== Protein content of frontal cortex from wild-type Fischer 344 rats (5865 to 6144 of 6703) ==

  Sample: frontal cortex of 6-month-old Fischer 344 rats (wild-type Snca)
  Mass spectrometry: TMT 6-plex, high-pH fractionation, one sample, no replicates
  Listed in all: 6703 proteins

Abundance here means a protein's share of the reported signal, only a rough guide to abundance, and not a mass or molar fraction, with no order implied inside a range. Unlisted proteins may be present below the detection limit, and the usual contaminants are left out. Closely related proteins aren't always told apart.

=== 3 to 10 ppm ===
A0A0G2JW13; A0A0G2K4U7; Abca8 (ATP binding cassette subfamily A member 8); Abcc3 (ATP-binding cassette sub-family C member 3); Abhd17c (Alpha/beta hydrolase domain-containing protein 17C); Acbd4 (Acyl-CoA-binding domain-containing protein 4); Ace2 (Angiotensin-converting enzyme 2); Actl6a (Actin-like protein 6A); Ada (Adenosine deaminase); Adck5 (AarF domain containing kinase 5); Akr1c9 (3-alpha-hydroxysteroid dehydrogenase).
Alk (Tyrosine-protein kinase receptor); Alkbh5 (RNA demethylase ALKBH5); Anapc5 (Anaphase-promoting complex subunit 5); Ankrd16 (Ankyrin repeat domain-containing protein 16); Ankrd46 (Ankyrin repeat domain-containing protein 46); Ano4 (Anoctamin); Apoc1 (Apolipoprotein C-I); Arhgap29 (Rho GTPase-activating protein 29); Arhgef17 (Rho guanine nucleotide exchange factor 17); Asb6 (Ankyrin repeat and SOCS box-containing 6); Asphd1 (Aspartate beta-hydroxylase domain containing 1).
Atp11a (Phospholipid-transporting ATPase); B3galt6 (Hexosyltransferase); B3gat3 (Galactosylgalactosylxylosylprotein 3-beta-glucuronosyltransferase); B4galnt4 (Beta-1,4-N-acetylgalactosaminyltransferase); Baalc (Brain and acute leukemia cytoplasmic protein); Birc3 (RING-type E3 ubiquitin transferase); C13h1orf21 (Similar to human chromosome 1 open reading frame 21); C9 (Complement component C9); C9h2orf69 (Similar to human chromosome 2 open reading frame 69); Ca8 (Carbonic anhydrase-related protein); Cacnb2 (Voltage-dependent L-type calcium channel subunit beta-2).
Camk1g (Calcium/calmodulin-dependent protein kinase type 1G); Cavin3 (Caveolae-associated protein 3); Chmp1b2 (Charged multivesicular body protein 1B2); Chpf (Hexosyltransferase); Chst10 (Carbohydrate sulfotransferase 10); Clcn7 (H(+)/Cl(-) exchange transporter 7); Clec2d11 (C-type lectin domain family 2 member D11); Clptm1l (Lipid scramblase CLPTM1L); Clvs2 (Clavesin-2); Cnnm4 (Metal transporter CNNM4); Cntnap5c (Contactin-associated protein like 5-3).
Coil (p80 coilin); Commd2 (COMM domain containing 2); Crhbp (Corticotropin-releasing factor-binding protein); Cstf3 (Cleavage stimulation factor subunit 3); Cstpp1 (Centriolar satellite-associated tubulin polyglutamylase complex regulator 1); Ctr9 (RNA polymerase-associated protein CTR9 homolog); Cwc27 (Spliceosome-associated protein CWC27 homolog); Dcun1d3 (DCN1-like protein 3); Dennd11 (DENN domain-containing protein 11); Dhcr7 (7-dehydrocholesterol reductase); Dhrs13.
Dimt1 (rRNA adenine N(6)-methyltransferase); Dipk1b (Divergent protein kinase domain 1B); Dnajc15 (DnaJ heat shock protein family (Hsp40) member C15); Dohh (Deoxyhypusine hydroxylase); Dolk (dolichol kinase); Dph1 (2-(3-amino-3-carboxypropyl)histidine synthase subunit 1); Dpyd (Dihydropyrimidine dehydrogenase [NADP(+)]); Dut (Deoxyuridine 5'-triphosphate nucleotidohydrolase); Dynlt1 (Dynein light chain Tctex-type 1); Ebag9 (Receptor-binding cancer antigen expressed on SiSo cells); Elac1 (Zinc phosphodiesterase ELAC protein 1).
Elac2 (Zinc phosphodiesterase ELAC protein 2); Eogt (EGF domain-specific O-linked N-acetylglucosamine transferase); Epha3 (Ephrin type-A receptor 3); Ephb1 (Ephrin type-B receptor 1); Eral1 (GTPase Era, mitochondrial); Ercc1 (ERCC excision repair 1, endonuclease non-catalytic subunit); Exosc9 (Exosome complex component RRP45); Eya4 (Eyes absent homolog); Fam19a2; Fam20b (FAM20B, glycosaminoglycan xylosylkinase); Fam210b.
Fam217b (Family with sequence similarity 217, member B); Fbxl18 (F-box and leucine-rich repeat protein 18); Fbxo45 (F-box/SPRY domain-containing protein 1); Fbxw5 (F-box/WD repeat-containing protein 5); Fgd3 (FYVE, RhoGEF and PH domain containing 3); Flt1 (Vascular endothelial growth factor receptor 1); Fmc1 (Protein FMC1 homolog); Fnbp4 (Formin binding protein 4); Foxo1 (Forkhead box protein O1); Frs3 (Fibroblast growth factor receptor substrate 3); Fstl5 (Follistatin-like 5).
G6pc; Gapdhl2 (glyceraldehyde-3-phosphate dehydrogenase (phosphorylating)); Gas2 (Growth arrest-specific protein 2); Gatad2b (GATA zinc finger domain containing 2B); Gemin4 (Gem (nuclear organelle) associated protein 4); Gga2 (Golgi associated, gamma adaptin ear containing, ARF binding protein 2); Ggps1 (Geranylgeranyl pyrophosphate synthase); Ggt1 (Glutathione hydrolase 1 proenzyme); Gigyf1 (GRB10 interacting GYF protein 1); Gng13 (G protein subunit gamma 13); Gramd2b (GRAM domain-containing protein 2B).
Grid2 (Glutamate receptor ionotropic, delta-2); Gtf2f1 (General transcription factor IIF subunit 1); Gtpbp10 (GTP-binding protein 10); Hddc3 (Guanosine-3',5'-bis(diphosphate) 3'-pyrophosphohydrolase MESH1); Heca (Hdc homolog, cell cycle regulator); Hmgcr (3-hydroxy-3-methylglutaryl-coenzyme A reductase); Hmgn1 (High-mobility group nucleosome binding domain 1); Hspb8 (Heat shock protein beta-8); Icam2 (Intercellular adhesion molecule 2); Ift27 (Intraflagellar transport 27); Ift56 (Intraflagellar transport protein 56).
Inpp4b (Type II inositol 3,4-bisphosphate 4-phosphatase); Ireb2 (Iron-responsive element-binding protein 2); Itpr3 (Inositol 1,4,5-trisphosphate-gated calcium channel ITPR3); Kalrn (Kalirin); Kcnq3 (Potassium voltage-gated channel subfamily KQT member 3); Kcnq5 (Potassium voltage-gated channel subfamily Q member 5); Kcnt2 (Potassium channel subfamily T member 2); Kdm1a; Kif17 (Kinesin-like protein); Klhdc8b (Kelch domain-containing protein 8B); Klhl26 (Kelch-like family member 26).
Klhl9 (Kelch-like 9 (Drosophila)); Lamb1 (Laminin subunit beta-1); Lmbrd1 (Lysosomal cobalamin transport escort protein LMBD1); Lonp2 (Lon protease homolog 2, peroxisomal); Lpcat3 (Lysophospholipid acyltransferase 5); Lpin1 (phosphatidate phosphatase); Lurap1 (Leucine rich adaptor protein 1); Maco1 (Macoilin); Man1c1 (alpha-1,2-Mannosidase); Man2a1 (Alpha-mannosidase 2); Map2k5 (Dual specificity mitogen-activated protein kinase kinase 5).
Mapda (Similar to Adenosine deaminase CG11994-PA); Mapk12 (Mitogen-activated protein kinase 12); Med16 (Mediator of RNA polymerase II transcription subunit 16); Mest (Mesoderm-specific transcript homolog protein); Mettl9 (Methyltransferase 9, His-X-His N1(pi)-histidine); Mex3c; Mfsd5 (Molybdate-anion transporter); Mfsd6 (Major facilitator superfamily domain-containing protein 6); Mgat2 (Alpha-1,6-mannosyl-glycoprotein 2-beta-N-acetylglucosaminyltransferase); Mib2 (E3 ubiquitin-protein ligase MIB2); Mical2 ([F-actin]-monooxygenase MICAL2).
Mmgt1 (ER membrane protein complex subunit 5); Mospd2 (Motile sperm domain containing 2); Mrp63; Msh2 (DNA mismatch repair protein Msh2); Mt2 (Metallothionein-2); Mtg1 (Mitochondrial GTPase 1); Mtif3 (Translation initiation factor IF-3, mitochondrial); N4bp3 (Nedd4 binding protein 3); Naca (Naca protein); Nadk (NAD kinase); Nat10 (RNA cytidine acetyltransferase).
Nbeal1 (Neurobeachin-like 1); Ncf4 (Neutrophil cytosol factor 4); Necab3 (E2F transcription factor 1); Nelfe (Negative elongation factor E); Nfyb (Nuclear transcription factor Y subunit beta); Nradd (Death domain-containing membrane protein NRADD); Nudcd2 (NudC domain-containing protein 2); Nudt18 (8-oxo-dGDP phosphatase NUDT18); Nup160 (Nucleoporin 160); Optn (Optineurin); ORF1 (Carboxylic ester hydrolase).
Os9 (Protein OS-9); Osgep (tRNA N6-adenosine threonylcarbamoyltransferase); Otof (Otoferlin); Otud4 (ubiquitinyl hydrolase 1); Pacsin3 (Protein kinase C and casein kinase substrate in neurons 3); Pafah2 (Platelet-activating factor acetylhydrolase 2, cytoplasmic); Pard6a (Partitioning defective 6 homolog alpha); Parp9 (Parp9 protein); Pcdhgc3 (Protocadherin gamma-C3); Pds5a (Sister chromatid cohesion protein PDS5 homolog A); Pex19 (Peroxisomal biogenesis factor 19).
Phf14 (PHD finger protein 14); Phyhd1 (Phytanoyl-CoA dioxygenase domain-containing protein 1); Pigq (Phosphatidylinositol glycan anchor biosynthesis, class Q); Pin4 (Peptidyl-prolyl cis-trans isomerase); Pla2g15 (Lysosomal phospholipase A and acyltransferase); Plcg2 (1-phosphatidylinositol 4,5-bisphosphate phosphodiesterase gamma-2); Pld4 (spleen exonuclease); Plekhf2 (Pleckstrin homology domain-containing family F member 2); Plin4 (Perilipin 4); Pltp (Phospholipid transfer protein); Poglut3 (Protein O-glucosyltransferase 3).
Ppfia4 (Liprin-alpha-4); Ppp4r3a (Protein phosphatase 4, regulatory subunit 3A); Pptc7 (Protein phosphatase); Prkcq (Protein kinase C theta type); Prkdc (DNA-dependent protein kinase catalytic subunit); Psmg1 (Proteasome assembly chaperone 1); Ptbp3 (Polypyrimidine tract-binding protein 3); Ptprr (Receptor-type tyrosine-protein phosphatase R); Q4G008 (Uncharacterized protein KIAA0930 homolog); Qprt (Nicotinate-nucleotide pyrophosphorylase [carboxylating]); Qsox2 (Sulfhydryl oxidase).
Rab26 (Ras-related protein Rab-26); Rab36 (Ras-related protein Rab-36); Rdh13 (NADP-retinol dehydrogenase); Rela (Transcription factor p65); Rfc4 (Replication factor C subunit 4); Rfesd (Rieske domain-containing protein); Rftn1 (Raftlin lipid raft linker 1); Rgs20 (Regulator of G-protein signaling 20); Rhbdd2 (Rhomboid domain containing 2); Rhbdd3 (Rhomboid domain-containing protein 3); Rnf150 (RING finger protein 150).
Rpap2 (RNA polymerase II subunit B1 CTD phosphatase Rpap2); Rtn4r (Reticulon-4 receptor); Rxrb/Rxrg/Rxra (Retinoic acid receptor RXR-beta); Ryr3; Scg5 (Neuroendocrine protein 7B2); Sdhaf4; Serpinf1 (Serine (Or cysteine) peptidase inhibitor, clade F, member 1); Slc18a3 (Vesicular acetylcholine transporter); Slc24a4 (Slc24a4 protein); Slc25a16 (Solute carrier family 25 member 16); Slc25a29 (Mitochondrial basic amino acids transporter).
Slc27a3 (long-chain-fatty-acid--CoA ligase); Smarcc1 (SWI/SNF related, matrix associated, actin dependent regulator of chromatin, subfamily c, member 1); Snupn (Snurportin-1); Son (SON DNA and RNA binding protein); Sowaha (Sosondowah ankyrin repeat domain family member A); Spryd7 (SPRY domain-containing protein 7); Srsf11 (Similar to splicing factor p54, isoform CRA_b); Steap2 (STEAP2 metalloreductase); Stk16 (Serine/threonine-protein kinase 16); Sugct (Succinyl-CoA:glutarate CoA-transferase); Synj2 (Synaptojanin-2).
Tbc1d12 (TBC1 domain family member 12); Tbc1d4 (TBC1 domain family member 4); Tbkbp1 (TANK-binding kinase 1-binding protein 1); Tctn2 (V-type proton ATPase subunit a); Thoc1 (THO complex subunit 1); Thoc2 (THO complex subunit 2); Thra (Thyroid hormone receptor alpha); Timm23 (Mitochondrial import inner membrane translocase subunit Tim23); Tmed5 (Transmembrane emp24 domain-containing protein 5); Tmem147 (BOS complex subunit TMEM147); Tmem231 (Transmembrane protein 231).
Tmem245 (Transmembrane protein 245); Tmem25 (Transmembrane protein 25); Tmem256 (Transmembrane protein 256); Tmem43 (Transmembrane protein 43); Tmem59l (Transmembrane protein 59-like); Tmem70 (Transmembrane protein 70); Tmf1 (TATA element modulatory factor); Tpk1 (Thiamine pyrophosphokinase); Trabd (TraB domain containing); Traf2 (TNF receptor-associated factor); Trim37 (E3 ubiquitin-protein ligase TRIM37).
Trim7 (RING-type E3 ubiquitin transferase); Trip10 (Cdc42-interacting protein 4); Ttc4 (Tetratricopeptide repeat domain 4); Ttc9b (Tetratricopeptide repeat domain 9B); Tubgcp6 (Gamma-tubulin complex component 6); Tut4 (Terminal uridylyl transferase 4); Twnk (Twinkle mtDNA helicase); Ube2q2 (Ubiquitin conjugating enzyme E2 Q2); Ubxn7 (UBX domain-containing protein 7); Uckl1 (Uridine-cytidine kinase); Ugt8 (2-hydroxyacylsphingosine 1-beta-galactosyltransferase).
Unkl (Unk like zinc finger); Usp20 (Ubiquitin carboxyl-terminal hydrolase); Usp35 (Ubiquitin carboxyl-terminal hydrolase); Ust (Uronyl 2-sulfotransferase); Vasn (Vasorin); Vps37a; Vps37c (VPS37C subunit of ESCRT-I); Wdfy2 (WD repeat and FYVE domain containing 2); Wwc3 (WWC family member 3); Xdh (Xanthine dehydrogenase/oxidase); Xkr6 (XK-related protein 6).
Xylt1 (Xylosyltransferase 1); Yrdc (Threonylcarbamoyl-AMP synthase); Zc3h14 (Zinc finger CCCH domain-containing protein 14); Zc3h8 (RCG27247); Znrf2 (E3 ubiquitin-protein ligase ZNRF2).